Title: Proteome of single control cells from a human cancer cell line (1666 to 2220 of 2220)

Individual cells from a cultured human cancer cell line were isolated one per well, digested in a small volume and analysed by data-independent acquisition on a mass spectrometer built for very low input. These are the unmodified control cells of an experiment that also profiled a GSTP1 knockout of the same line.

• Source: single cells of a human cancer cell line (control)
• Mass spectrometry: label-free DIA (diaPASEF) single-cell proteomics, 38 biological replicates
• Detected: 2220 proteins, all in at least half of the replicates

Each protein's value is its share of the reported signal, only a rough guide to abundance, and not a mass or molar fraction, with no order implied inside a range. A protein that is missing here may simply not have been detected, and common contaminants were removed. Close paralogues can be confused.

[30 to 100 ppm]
• AASDHPPT – L-aminoadipate-semialdehyde dehydrogenase-phosphopantetheinyl transferase
• ABCD3 – ATP-binding cassette sub-family D member 3
• ACAA1 – 3-ketoacyl-CoA thiolase, peroxisomal
• ACAA2 – 3-ketoacyl-CoA thiolase, mitochondrial
• ACADVL – Very long-chain specific acyl-CoA dehydrogenase, mitochondrial
• ACO1 – Cytoplasmic aconitate hydratase
• ADD1 – Alpha-adducin
• ADISSP – Adipose-secreted signaling protein
• ADK – Adenosine kinase
• AGK – Acylglycerol kinase, mitochondrial
• AHCYL2 – Adenosylhomocysteinase 3
• AIFM1 – Apoptosis-inducing factor 1, mitochondrial
• AIFM2 – Ferroptosis suppressor protein 1
• AK4 – Adenylate kinase 4, mitochondrial
• AKR1B1 – Aldo-keto reductase family 1 member B1
• ALKBH5 – RNA demethylase ALKBH5
• ANLN – Anillin
• ANXA6 – Annexin A6
• APMAP – Adipocyte plasma membrane-associated protein
• ARFGAP1 – ADP-ribosylation factor GTPase-activating protein 1
• ARHGEF5 – Rho guanine nucleotide exchange factor 5
• ARHGEF7 – Rho guanine nucleotide exchange factor 7
• ARRB2 – Beta-arrestin-2
• ASCC2 – Activating signal cointegrator 1 complex subunit 2
• ASPH – Aspartyl/asparaginyl beta-hydroxylase
• ATP5PD – ATP synthase peripheral stalk subunit d, mitochondrial
• ATP6V1H – V-type proton ATPase subunit H
• ATXN2 – Ataxin-2
• AVIL – Advillin
• BAZ1B – Tyrosine-protein kinase BAZ1B
• BCAR1 – Breast cancer anti-estrogen resistance protein 1
• BCCIP – BRCA2 and CDKN1A-interacting protein
• BIRC6 – Dual E2 ubiquitin-conjugating enzyme/E3 ubiquitin-protein ligase BIRC6
• BROX – BRO1 domain-containing protein BROX
• BST2 – Bone marrow stromal antigen 2
• BTAF1 – TATA-binding protein-associated factor 172
• BUD23 – 18S rRNA (guanine-N(7))-methyltransferase
• BUD31 – Protein BUD31 homolog
• CASP3 – Caspase-3
• CBL – E3 ubiquitin-protein ligase CBL
• CCDC12 – Coiled-coil domain-containing protein 12
• CCDC25 – Coiled-coil domain-containing protein 25
• CCDC47 – PAT complex subunit CCDC47
• CCDC93 – Coiled-coil domain-containing protein 93
• CD44 – CD44 antigen
• CDK4 – Cyclin-dependent kinase 4
• CDK5 – Cyclin-dependent kinase 5
• CHAF1B – Chromatin assembly factor 1 subunit B
• CHLSN – Protein cholesin
• CHTOP – Chromatin target of PRMT1 protein
• CIAPIN1 – Anamorsin
• CLASP1 – CLIP-associating protein 1
• CLIC4 – Chloride intracellular channel protein 4
• CLPX – ATP-dependent clpX-like chaperone, mitochondrial
• CMAS – N-acylneuraminate cytidylyltransferase
• CNPY2 – Protein canopy homolog 2
• CPSF1 – Cleavage and polyadenylation specificity factor subunit 1
• CPSF3 – Cleavage and polyadenylation specificity factor subunit 3
• CRAT – Carnitine O-acetyltransferase
• CRNKL1 – Crooked neck-like protein 1
• CSTF3 – Cleavage stimulation factor subunit 3
• CTR9 – RNA polymerase-associated protein CTR9 homolog
• CUL2 – Cullin-2
• CUSTOS – Protein CUSTOS
• CWC27 – Spliceosome-associated protein CWC27 homolog
• CYB5A – Cytochrome b5
• DBR1 – Lariat debranching enzyme
• DCTPP1 – dCTP pyrophosphatase 1
• DCXR – L-xylulose reductase
• DDX20 – Probable ATP-dependent RNA helicase DDX20
• DDX27 – Probable ATP-dependent RNA helicase DDX27
• DDX54 – ATP-dependent RNA helicase DDX54
• DDX56 – Probable ATP-dependent RNA helicase DDX56
• DERL1 – Derlin-1
• DFFA – DNA fragmentation factor subunit alpha
• DHCR24 – Delta(24)-sterol reductase
• DHX57 – Putative ATP-dependent RNA helicase DHX57
• DIMT1 – Dimethyladenosine transferase
• DNAAF5 – Dynein axonemal assembly factor 5
• DNAJA3 – DnaJ homolog subfamily A member 3, mitochondrial
• DNAJB4 – DnaJ homolog subfamily B member 4
• DNAJC17 – DnaJ homolog subfamily C member 17
• DNTTIP2 – Deoxynucleotidyltransferase terminal-interacting protein 2
• EDC3 – Enhancer of mRNA-decapping protein 3
• EIF2B1 – Translation initiation factor eIF2B subunit alpha
• EIF4A2 – Eukaryotic initiation factor 4A-II
• EMC1 – ER membrane protein complex subunit 1
• EMC2 – ER membrane protein complex subunit 2
• EMD – Emerin
• EPHA2 – Ephrin type-A receptor 2
• EPS15L1 – Epidermal growth factor receptor substrate 15-like 1
• ESRP2 – Epithelial splicing regulatory protein 2
• EXOC2 – Exocyst complex component 2
• EXOC7 – Exocyst complex component 7
• EXOSC1 – Exosome complex component CSL4
• EXOSC8 – Exosome complex component RRP43
• FAM107B – Protein FAM107B
• FAM136A – Protein FAM136A
• FAM98B – Protein FAM98B
• FASTKD2 – FAST kinase domain-containing protein 2, mitochondrial
• FDXR – NADPH:adrenodoxin oxidoreductase, mitochondrial
• FN3K – Fructosamine-3-kinase
• FOSL1 – Fos-related antigen 1
• FRG1 – Protein FRG1
• GBF1 – Golgi-specific brefeldin A-resistance guanine nucleotide exchange factor 1
• GCDH – Glutaryl-CoA dehydrogenase, mitochondrial
• GDI1 – Rab GDP dissociation inhibitor alpha
• GFM1 – Elongation factor G, mitochondrial
• GGA3 – ADP-ribosylation factor-binding protein GGA3
• GIT1 – ARF GTPase-activating protein GIT1
• GNA11 – Guanine nucleotide-binding protein subunit alpha-11
• GNG12 – Guanine nucleotide-binding protein G(I)/G(S)/G(O) subunit gamma-12
• GOPC – Golgi-associated PDZ and coiled-coil motif-containing protein
• GPHN – Gephyrin
• GRB2 – Growth factor receptor-bound protein 2
• GRK2 – Beta-adrenergic receptor kinase 1
• GSN – Gelsolin
• GSTK1 – Glutathione S-transferase kappa 1
• GTF2B – Transcription initiation factor IIB
• GTF3C4 – General transcription factor 3C polypeptide 4
• GYS1 – Glycogen [starch] synthase, muscle
• HEATR1 – HEAT repeat-containing protein 1
• HIP1R – Huntingtin-interacting protein 1-related protein
• HM13 – Signal peptide peptidase
• HMGN2 – Non-histone chromosomal protein HMG-17
• HSDL2 – Hydroxysteroid dehydrogenase-like protein 2
• HSPA13 – Heat shock 70 kDa protein 13
• HSPBP1 – Hsp70-binding protein 1
• HTATIP2 – Protein HTATIP2
• IGF2BP3 – Insulin-like growth factor 2 mRNA-binding protein 3
• IK – Protein Red
• INPPL1 – Phosphatidylinositol 3,4,5-trisphosphate 5-phosphatase 2
• JCHAIN – Immunoglobulin J chain
• KDELR1 – ER lumen protein-retaining receptor 1
• KDM1A – Lysine-specific histone demethylase 1A
• KDM3B – Lysine-specific demethylase 3B
• KIF3A – Kinesin-like protein KIF3A
• KPNA4 – Importin subunit alpha-3
• KRR1 – KRR1 small subunit processome component homolog
• KTN1 – Kinectin
• LAMTOR4 – Ragulator complex protein LAMTOR4
• LIN7C – Protein lin-7 homolog C
• LPIN1 – Phosphatidate phosphatase LPIN1
• LRBA – Lipopolysaccharide-responsive and beige-like anchor protein
• LRPAP1 – Alpha-2-macroglobulin receptor-associated protein
• LRRFIP2 – Leucine-rich repeat flightless-interacting protein 2
• LSM7 – U6 snRNA-associated Sm-like protein LSm7
• M6PR – Cation-dependent mannose-6-phosphate receptor
• MAP1S – Microtubule-associated protein 1S
• MAP2K4 – Dual specificity mitogen-activated protein kinase kinase 4
• MAPKAPK2 – MAP kinase-activated protein kinase 2
• MEMO1 – Protein MEMO1
• METTL16 – RNA N(6)-adenosine-methyltransferase METTL16
• MFAP1 – Microfibrillar-associated protein 1
• MRPS25 – Small ribosomal subunit protein mS25
• MTCH2 – Mitochondrial carrier homolog 2
• MYDGF – Myeloid-derived growth factor
• MYH10 – Myosin-10
• MYH7/MYH6 – Myosin-7
• NAA30 – N-alpha-acetyltransferase 30
• NCK1 – SH2/SH3 adapter protein NCK1
• NDUFA13 – NADH dehydrogenase [ubiquinone] 1 alpha subcomplex subunit 13
• NDUFB10 – NADH dehydrogenase [ubiquinone] 1 beta subcomplex subunit 10
• NDUFB11 – NADH dehydrogenase [ubiquinone] 1 beta subcomplex subunit 11, mitochondrial
• NDUFB4 – NADH dehydrogenase [ubiquinone] 1 beta subcomplex subunit 4
• NECAP1 – Adaptin ear-binding coat-associated protein 1
• NELFA – Negative elongation factor A
• NELFCD – Negative elongation factor C/D
• NFIC – Nuclear factor 1 C-type
• NFKB1 – Nuclear factor NF-kappa-B p105 subunit
• NFKB2 – Nuclear factor NF-kappa-B p100 subunit
• NMD3 – 60S ribosomal export protein NMD3
• NOC2L – Nucleolar complex protein 2 homolog
• NOL6 – Nucleolar protein 6
• NOMO3/NOMO2 – BOS complex subunit NOMO3
• NOSIP – Nitric oxide synthase-interacting protein
• NPM3 – Nucleoplasmin-3
• NRBP1 – Nuclear receptor-binding protein
• NSDHL – Sterol-4-alpha-carboxylate 3-dehydrogenase, decarboxylating
• NUP133 – Nuclear pore complex protein Nup133
• NUP155 – Nuclear pore complex protein Nup155
• NUP50 – Nuclear pore complex protein Nup50
• OSGEP – tRNA N6-adenosine threonylcarbamoyltransferase
• PAFAH1B2 – Platelet-activating factor acetylhydrolase IB subunit alpha2
• PATL1 – Protein PAT1 homolog 1
• PDHA1 – Pyruvate dehydrogenase E1 component subunit alpha, somatic form, mitochondrial
• PDHB – Pyruvate dehydrogenase E1 component subunit beta, mitochondrial
• PFDN1 – Prefoldin subunit 1
• PFDN4 – Prefoldin subunit 4
• PFDN5 – Prefoldin subunit 5
• PGLS – 6-phosphogluconolactonase
• PGM1 – Phosphoglucomutase-1
• PGRMC2 – Membrane-associated progesterone receptor component 2
• PIH1D1 – PIH1 domain-containing protein 1
• PIN4 – Peptidyl-prolyl cis-trans isomerase NIMA-interacting 4
• PIP4K2C – Phosphatidylinositol 5-phosphate 4-kinase type-2 gamma
• PKN1 – Serine/threonine-protein kinase N1
• PLK1 – Serine/threonine-protein kinase PLK1
• POLDIP3 – Polymerase delta-interacting protein 3
• POLE4 – DNA polymerase epsilon subunit 4
• PPA2 – Inorganic pyrophosphatase 2, mitochondrial
• PPIP5K2 – Inositol hexakisphosphate and diphosphoinositol-pentakisphosphate kinase 2
• PPP1R12A – Protein phosphatase 1 regulatory subunit 12A
• PPP1R18 – Phostensin
• PPP1R8 – Nuclear inhibitor of protein phosphatase 1
• PPP3CA – Protein phosphatase 3 catalytic subunit alpha
• PPP4C – Serine/threonine-protein phosphatase 4 catalytic subunit
• PPP5C – Serine/threonine-protein phosphatase 5
• PRIM2 – DNA primase large subunit
• PRKAR2A – cAMP-dependent protein kinase type II-alpha regulatory subunit
• PRKCD – Protein kinase C delta type
• PRKCI – Protein kinase C iota type
• PRMT3 – Protein arginine N-methyltransferase 3
• PRPS2 – Ribose-phosphate pyrophosphokinase 2
• PRPSAP1 – Phosphoribosyl pyrophosphate synthase-associated protein 1
• PRRC2A – Protein PRRC2A
• PRRC2B – Protein PRRC2B
• PSMG2 – Proteasome assembly chaperone 2
• PTGR1 – Prostaglandin reductase 1
• PUS7 – Pseudouridylate synthase 7 homolog
• PYCR1 – Pyrroline-5-carboxylate reductase 1, mitochondrial
• RAB13 – Ras-related protein Rab-13
• RAD21 – Double-strand-break repair protein rad21 homolog
• RAE1 – mRNA export factor RAE1
• RAP1GDS1 – Rap1 GTPase-GDP dissociation stimulator 1
• RAVER1 – Ribonucleoprotein PTB-binding 1
• RB1 – Retinoblastoma-associated protein
• RBBP7 – Histone-binding protein RBBP7
• RBM15 – RNA-binding protein 15
• RBM47 – RNA-binding protein 47
• RBPJ – Recombining binding protein suppressor of hairless
• RCOR1 – REST corepressor 1
• RIDA – 2-iminobutanoate/2-iminopropanoate deaminase
• RNF40 – E3 ubiquitin-protein ligase BRE1B
• RNMT – mRNA cap guanine-N(7) methyltransferase
• ROCK1 – Rho-associated protein kinase 1
• RPL36AL – Ribosomal protein eL42-like
• RPL37A – Large ribosomal subunit protein eL43
• RPP30 – Ribonuclease P protein subunit p30
• RRAGA – Ras-related GTP-binding protein A
• RRP1 – Ribosomal RNA processing protein 1 homolog A
• RTF2 – Replication termination factor 2
• SCAMP3 – Secretory carrier-associated membrane protein 3
• SCYL2 – SCY1-like protein 2
• SDAD1 – Protein SDA1 homolog
• SDR9C7 – Short-chain dehydrogenase/reductase family 9C member 7
• SEC24B – Protein transport protein Sec24B
• SEC61B – Protein transport protein Sec61 subunit beta
• SEPTIN10 – Septin-10
• SEPTIN8 – Septin-8
• SH3BGRL3 – SH3 domain-binding glutamic acid-rich-like protein 3
• SHMT1 – Serine hydroxymethyltransferase, cytosolic
• SKIC8 – Superkiller complex protein 8
• SLC25A11 – Mitochondrial 2-oxoglutarate/malate carrier protein
• SLC25A13 – Electrogenic aspartate/glutamate antiporter SLC25A13, mitochondrial
• SLC25A24 – Mitochondrial adenyl nucleotide antiporter SLC25A24
• SLTM – SAFB-like transcription modulator
• SLX9 – Ribosome biogenesis protein SLX9 homolog
• SMAD2 – Mothers against decapentaplegic homolog 2
• SMARCA4 – SWI/SNF-related matrix-associated actin-dependent regulator of chromatin subfamily A member 4
• SMARCC1 – SWI/SNF complex subunit SMARCC1
• SNAPIN – SNARE-associated protein Snapin
• SNRPC – U1 small nuclear ribonucleoprotein C
• SNRPF – Small nuclear ribonucleoprotein F
• SPAST – Spastin
• SPTBN2 – Spectrin beta chain, non-erythrocytic 2
• SQSTM1 – Sequestosome-1
• SRGAP2 – SLIT-ROBO Rho GTPase-activating protein 2
• SRRM1 – Serine/arginine repetitive matrix protein 1
• STAG2 – Cohesin subunit SA-2
• STEEP1 – STING ER exit protein
• SWAP70 – Switch-associated protein 70
• TACO1 – Translational activator of cytochrome c oxidase 1
• TAX1BP3 – Tax1-binding protein 3
• TBK1 – Serine/threonine-protein kinase TBK1
• TCF25 – Ribosome quality control complex subunit TCF25
• TECR – Very-long-chain enoyl-CoA reductase
• TELO2 – Telomere length regulation protein TEL2 homolog
• TFAM – Transcription factor A, mitochondrial
• THOC2 – THO complex subunit 2
• TIMM8B – Mitochondrial import inner membrane translocase subunit Tim8 B
• TMCO1 – Calcium load-activated calcium channel
• TMEM263 – Transmembrane protein 263
• TMEM43 – Transmembrane protein 43
• TMEM70 – Transmembrane protein 70, mitochondrial
• TMOD3 – Tropomodulin-3
• TNPO3 – Transportin-3
• TOM1L1 – TOM1-like protein 1
• TOR1AIP1 – Torsin-1A-interacting protein 1
• TP53RK – EKC/KEOPS complex subunit TP53RK
• TRIM32 – E3 ubiquitin-protein ligase TRIM32
• TRIP13 – Pachytene checkpoint protein 2 homolog
• TRMT10C – tRNA methyltransferase 10 homolog C
• TRMT5 – tRNA (guanine(37)-N(1))-methyltransferase
• TTC9C – Tetratricopeptide repeat protein 9C
• TUBAL3 – Tubulin alpha chain-like 3
• TUBGCP4 – Gamma-tubulin complex component 4
• TXNRD1 – Thioredoxin reductase 1, cytoplasmic
• UBAP2 – Ubiquitin-associated protein 2
• UBR5 – E3 ubiquitin-protein ligase UBR5
• UCHL3 – Ubiquitin carboxyl-terminal hydrolase isozyme L3
• UFL1 – E3 UFM1-protein ligase 1
• UQCR10 – Cytochrome b-c1 complex subunit 9
• URI1 – Unconventional prefoldin RPB5 interactor 1
• UROD – Uroporphyrinogen decarboxylase
• USP8 – Ubiquitin carboxyl-terminal hydrolase 8
• USP9X – Ubiquitin carboxyl-terminal hydrolase 9X
• UTP4 – U3 small nucleolar RNA-associated protein 4 homolog
• VPS16 – Vacuolar protein sorting-associated protein 16 homolog
• VPS29 – Vacuolar protein sorting-associated protein 29
• VPS36 – Vacuolar protein-sorting-associated protein 36
• WASHC4 – WASH complex subunit 4
• WDR12 – Ribosome biogenesis protein WDR12
• WDR36 – WD repeat-containing protein 36
• WDR43 – WD repeat-containing protein 43
• WDR82 – WD repeat-containing protein 82
• WNK1 – Serine/threonine-protein kinase WNK1
• WRNIP1 – ATPase WRNIP1
• XPNPEP1 – Xaa-Pro aminopeptidase 1
• XPO5 – Exportin-5
• YAP1 – Transcriptional coactivator YAP1
• YRDC – Threonylcarbamoyl-AMP synthase

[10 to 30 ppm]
• A2ML1 – Alpha-2-macroglobulin-like protein 1
• AAK1 – AP2-associated protein kinase 1
• ACADL – Long-chain specific acyl-CoA dehydrogenase, mitochondrial
• AFG2A – ATPase family gene 2 protein homolog A
• ANAPC7 – Anaphase-promoting complex subunit 7
• ANKZF1 – tRNA endonuclease ANKZF1
• ANP32E – Acidic leucine-rich nuclear phosphoprotein 32 family member E
• ARAF – Serine/threonine-protein kinase A-Raf
• ARFGEF1 – Brefeldin A-inhibited guanine nucleotide-exchange protein 1
• ARFIP2 – Arfaptin-2
• ARHGAP12 – Rho GTPase-activating protein 12
• ARHGAP5 – Rho GTPase-activating protein 5
• ARL3 – ADP-ribosylation factor-like protein 3
• ATL2 – Atlastin-2
• ATL3 – Atlastin-3
• ATXN10 – Ataxin-10
• BACC1 – BPTF-associated chromatin complex component 1
• BCAS2 – Pre-mRNA-splicing factor SPF27
• BICD2 – Protein bicaudal D homolog 2
• BID – BH3-interacting domain death agonist
• BMS1 – Ribosome biogenesis protein BMS1 homolog
• C12orf57 – Protein C10
• C1orf122 – Uncharacterized protein C1orf122
• CAVIN2 – Caveolae-associated protein 2
• CBX1 – Chromobox protein homolog 1
• CCDC50 – Coiled-coil domain-containing protein 50
• CD2BP2 – CD2 antigen cytoplasmic tail-binding protein 2
• CDK17 – Cyclin-dependent kinase 17
• CHMP2B – Charged multivesicular body protein 2b
• CHMP4A – Charged multivesicular body protein 4a
• CHMP5 – Charged multivesicular body protein 5
• CHMP7 – Charged multivesicular body protein 7
• CHRAC1 – Chromatin accessibility complex protein 1
• CLASP2 – CLIP-associating protein 2
• CNOT10 – CCR4-NOT transcription complex subunit 10
• CSRP2 – Cysteine and glycine-rich protein 2
• CST6 – Cystatin-M
• CYB5B – Cytochrome b5 type B
• CYC1 – Cytochrome c1, heme protein, mitochondrial
• CYP2S1 – Cytochrome P450 2S1
• DAZAP1 – DAZ-associated protein 1
• DCTN3 – Dynactin subunit 3
• DDX31 – ATP-dependent DNA helicase DDX31
• DGKA – Diacylglycerol kinase alpha
• DHX36 – ATP-dependent DNA/RNA helicase DHX36
• DNAJC13 – DnaJ homolog subfamily C member 13
• DPY30 – Protein dpy-30 homolog
• ECI1 – Enoyl-CoA delta isomerase 1, mitochondrial
• EEA1 – Early endosome antigen 1
• EIF2AK4 – eIF-2-alpha kinase GCN2
• EXOC3 – Exocyst complex component 3
• EXOC5 – Exocyst complex component 5
• FAHD1 – Oxaloacetate tautomerase FAHD1, mitochondrial
• FKBP10 – Peptidyl-prolyl cis-trans isomerase FKBP10
• FLNC – Filamin-C
• FLYWCH2 – FLYWCH family member 2
• GABARAP – Gamma-aminobutyric acid receptor-associated protein
• GALK1 – Galactokinase
• GATAD2A – Transcriptional repressor p66-alpha
• GCFC2 – Intron Large complex component GCFC2
• GLTP – Glycolipid transfer protein
• GNAI3 – Guanine nucleotide-binding protein G(i) subunit alpha-3
• GNE – Bifunctional UDP-N-acetylglucosamine 2-epimerase/N-acetylmannosamine kinase
• GRHPR – Glyoxylate reductase/hydroxypyruvate reductase
• H2AC4/H2AC25/H2AC6 – Histone H2A type 1-B/E
• HACD3 – Very-long-chain (3R)-3-hydroxyacyl-CoA dehydratase 3
• HMGA2 – High mobility group protein HMGI-C
• HPDL – 4-hydroxyphenylpyruvate dioxygenase-like protein
• HPF1 – Histone PARylation factor 1
• ICAM1 – Intercellular adhesion molecule 1
• IFI16 – Gamma-interferon-inducible protein 16
• IFRD1 – Interferon-related developmental regulator 1
• IGBP1 – Immunoglobulin-binding protein 1
• IGF2BP1 – Insulin-like growth factor 2 mRNA-binding protein 1
• IKBKG – NF-kappa-B essential modulator
• IPO8 – Importin-8
• IQGAP2 – Ras GTPase-activating-like protein IQGAP2
• ISG20 – Interferon-stimulated gene 20 kDa protein
• ISOC1 – Isochorismatase domain-containing protein 1
• KATNA1 – Katanin p60 ATPase-containing subunit A1
• KCMF1 – E3 ubiquitin-protein ligase KCMF1
• KIN – DNA/RNA-binding protein KIN17
• LGALSL – Galectin-related protein
• LIG3 – DNA ligase 3
• LRSAM1 – E3 ubiquitin-protein ligase LRSAM1
• LSM1 – U6 snRNA-associated Sm-like protein LSm1
• MAP4K4 – Mitogen-activated protein kinase kinase kinase kinase 4
• MARCKS – Myristoylated alanine-rich C-kinase substrate
• MCCC2 – Methylcrotonoyl-CoA carboxylase beta chain, mitochondrial
• METTL1 – tRNA (guanine-N(7)-)-methyltransferase
• METTL2B – tRNA N(3)-cytidine methyltransferase METTL2B
• MGST1 – Microsomal glutathione S-transferase 1
• MGST3 – Glutathione S-transferase 3, mitochondrial
• MNAT1 – CDK-activating kinase assembly factor MAT1
• MOB2 – MOB kinase activator 2
• MRI1 – Methylthioribose-1-phosphate isomerase
• MRPL15 – Large ribosomal subunit protein uL15m
• MRPS27 – Small ribosomal subunit protein mS27
• MRPS34 – Small ribosomal subunit protein mS34
• MSI2 – RNA-binding protein Musashi homolog 2
• MYO5A – Unconventional myosin-Va
• NAF1 – H/ACA ribonucleoprotein complex non-core subunit NAF1
• NCLN – BOS complex subunit NCLN
• NDE1 – Nuclear distribution protein nudE homolog 1
• NDUFA10 – NADH dehydrogenase [ubiquinone] 1 alpha subcomplex subunit 10, mitochondrial
• NDUFAF2 – NADH dehydrogenase [ubiquinone] 1 alpha subcomplex assembly factor 2
• NEDD4L – E3 ubiquitin-protein ligase NEDD4-like
• NEK9 – Serine/threonine-protein kinase Nek9
• NFATC2IP – NFATC2-interacting protein
• NGDN – Neuroguidin
• NHP2 – H/ACA ribonucleoprotein complex subunit 2
• NMT2 – Glycylpeptide N-tetradecanoyltransferase 2
• NOM1 – Nucleolar MIF4G domain-containing protein 1
• NPEPL1 – Probable aminopeptidase NPEPL1
• NSUN5 – 28S rRNA (cytosine-C(5))-methyltransferase
• OCIAD2 – OCIA domain-containing protein 2
• OGFR – Opioid growth factor receptor
• OSBPL11 – Oxysterol-binding protein-related protein 11
• OSBPL9 – Oxysterol-binding protein-related protein 9
• OTUD4 – OTU domain-containing protein 4
• PACSIN3 – Protein kinase C and casein kinase substrate in neurons protein 3
• PARVB – Beta-parvin
• PAWR – PRKC apoptosis WT1 regulator protein
• PCID2 – PCI domain-containing protein 2
• PCLAF – PCNA-associated factor
• PCYOX1 – Prenylcysteine oxidase 1
• PDCD11 – Protein RRP5 homolog
• PEF1 – Peflin
• PLOD3 – Multifunctional procollagen lysine hydroxylase and glycosyltransferase LH3
• POLD2 – DNA polymerase delta subunit 2
• POLR3C – DNA-directed RNA polymerase III subunit RPC3
• PRIM1 – DNA primase small subunit
• PRKCG – Protein kinase C gamma type
• PRKRA – Interferon-inducible double-stranded RNA-dependent protein kinase activator A
• PRKRIP1 – PRKR-interacting protein 1
• PROCR – Endothelial protein C receptor
• PSME4 – Proteasome activator complex subunit 4
• PTDSS1 – Phosphatidylserine synthase 1
• PYCR2 – Pyrroline-5-carboxylate reductase 2
• QSOX2 – Sulfhydryl oxidase 2
• QTRT1 – Queuine tRNA-ribosyltransferase catalytic subunit 1
• RAD50 – DNA repair protein RAD50
• RBM26 – RNA-binding protein 26
• RCL1 – RNA 3'-terminal phosphate cyclase-like protein
• REPS1 – RalBP1-associated Eps domain-containing protein 1
• RER1 – Protein RER1
• RFC1 – Replication factor C subunit 1
• RGS10 – Regulator of G-protein signaling 10
• RHOT2 – Mitochondrial Rho GTPase 2
• RIOK2 – Serine/threonine-protein kinase RIO2
• RIPK1 – Receptor-interacting serine/threonine-protein kinase 1
• RO60 – RNA-binding protein RO60
• RRAS2 – Ras-related protein R-Ras2
• RSL24D1 – Probable ribosome biogenesis protein RLP24
• RSRC2 – Arginine/serine-rich coiled-coil protein 2
• RTCA – RNA 3'-terminal phosphate cyclase
• RTKN – Rhotekin
• SAE1 – SUMO-activating enzyme subunit 1
• SEC24A – Protein transport protein Sec24A
• SEH1L – Nucleoporin SEH1
• SFXN3 – Sideroflexin-3
• SH3BP5L – SH3 domain-binding protein 5-like
• SHOC2 – Leucine-rich repeat protein SHOC-2
• SLBP – Histone RNA hairpin-binding protein
• SLC16A1 – Monocarboxylate transporter 1
• SLC35A4 – SLC35A4 upstream open reading frame protein
• SLC7A5 – Large neutral amino acids transporter small subunit 1
• SMAD5 – Mothers against decapentaplegic homolog 5
• SNAP23 – Synaptosomal-associated protein 23
• SNRNP27 – U4/U6.U5 small nuclear ribonucleoprotein 27 kDa protein
• SPTLC1 – Serine palmitoyltransferase 1
• SPTLC2 – Serine palmitoyltransferase 2
• SREK1 – Splicing regulatory glutamine/lysine-rich protein 1
• SUCLG1 – Succinate--CoA ligase [ADP/GDP-forming] subunit alpha, mitochondrial
• SZRD1 – SUZ RNA-binding domain-containing
• TAOK1 – Serine/threonine-protein kinase TAO1
• TCAF1 – TRPM8 channel-associated factor 1
• TEX10 – Testis-expressed protein 10
• TGS1 – Trimethylguanosine synthase
• TIMM23 – Mitochondrial import inner membrane translocase subunit Tim23
• TK1 – Thymidine kinase, cytosolic
• TOE1 – Target of EGR1 protein 1
• TOMM20 – Mitochondrial import receptor subunit TOM20 homolog
• TOMM5 – Mitochondrial import receptor subunit TOM5 homolog
• TOMM6 – Mitochondrial import receptor subunit TOM6 homolog
• TOR1A – Torsin-1A
• TRAM1 – Translocating chain-associated membrane protein 1
• TRAPPC5 – Trafficking protein particle complex subunit 5
• TRIM56 – E3 ubiquitin-protein ligase TRIM56
• TRMT61A – tRNA (adenine(58)-N(1))-methyltransferase catalytic subunit TRMT61A
• TRUB1 – Pseudouridylate synthase TRUB1
• TUBGCP2 – Gamma-tubulin complex component 2
• UTP15 – U3 small nucleolar RNA-associated protein 15 homolog
• UTP18 – U3 small nucleolar RNA-associated protein 18 homolog
• VAMP3 – Vesicle-associated membrane protein 3
• VPS53 – Vacuolar protein sorting-associated protein 53 homolog
• WAPL – Wings apart-like protein homolog
• WASHC5 – WASH complex subunit 5
• WDR3 – WD repeat-containing protein 3
• WTAP – Pre-mRNA-splicing regulator WTAP
• XAB2 – Pre-mRNA-splicing factor SYF1
• XRCC1 – DNA repair protein XRCC1
• YY1 – Transcriptional repressor protein YY1
• ZC3H11A – Zinc finger CCCH domain-containing protein 11A
• ZG16B – Pancreatic adenocarcinoma up-regulated factor

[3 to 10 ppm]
• ANKHD1 – Ankyrin repeat and KH domain-containing protein 1
• ASMTL – Probable bifunctional dTTP/UTP pyrophosphatase/methyltransferase protein
• CORO1A – Coronin-1A
• CTU1 – Cytoplasmic tRNA 2-thiolation protein 1
• DDX49 – Probable ATP-dependent RNA helicase DDX49
• EIF2D – Eukaryotic translation initiation factor 2D
• ELOVL1 – Very long chain fatty acid elongase 1
• FAH – Fumarylacetoacetase
• FBXO7 – F-box only protein 7
• GCAT – 2-amino-3-ketobutyrate coenzyme A ligase, mitochondrial
• GNPNAT1 – Glucosamine 6-phosphate N-acetyltransferase
• HNRNPH2 – Heterogeneous nuclear ribonucleoprotein H2
• IREB2 – Iron-responsive element-binding protein 2
• LLPH – Protein LLP homolog
• MEX3A – RNA-binding protein MEX3A
• MICOS10 – MICOS complex subunit MIC10
• MZT2A – Mitotic-spindle organizing protein 2A
• PARP2 – Poly [ADP-ribose] polymerase 2
• PPP1R14B – Protein phosphatase 1 regulatory subunit 14B
• RFK – Riboflavin kinase
• RPS19BP1 – Active regulator of SIRT1
• RYBP – RING1 and YY1-binding protein
• SACM1L – Phosphatidylinositol-3-phosphatase SAC1
• SCAMP1 – Secretory carrier-associated membrane protein 1
• SPAG1 – Sperm-associated antigen 1
• TNRC6B – Trinucleotide repeat-containing gene 6B protein
• TSR3 – 18S rRNA aminocarboxypropyltransferase
• VPS37B – Vacuolar protein sorting-associated protein 37B